## Lgals7 (Galectin-7) in Rattus norvegicus

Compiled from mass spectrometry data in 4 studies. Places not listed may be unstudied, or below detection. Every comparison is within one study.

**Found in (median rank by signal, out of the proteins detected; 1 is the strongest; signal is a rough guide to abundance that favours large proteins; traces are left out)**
skin	#220 of 780 (1 study)
submandibular gland	#1300 of 4700 (1 study)
prostate	#1900 of 3900 (1 study)

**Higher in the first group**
NHE6 knockout vs wild type, in hippocampus of 8.5-month-old male rats: 1.5-fold (n=7)